== Equus caballus PTBP3 (Polypyrimidine tract binding protein 3) ==

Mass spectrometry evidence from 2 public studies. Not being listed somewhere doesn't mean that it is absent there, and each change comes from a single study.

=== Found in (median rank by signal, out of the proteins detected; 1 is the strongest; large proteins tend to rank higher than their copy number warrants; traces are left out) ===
common digital extensor tendon	no. 1600 of 3800 (1 study)
myofibroblasts	no. 1600 of 3200 (1 study)
superficial digital flexor tendon	no. 1900 of 4600 (1 study)
deep digital flexor tendon	no. 1900 of 3900 (1 study)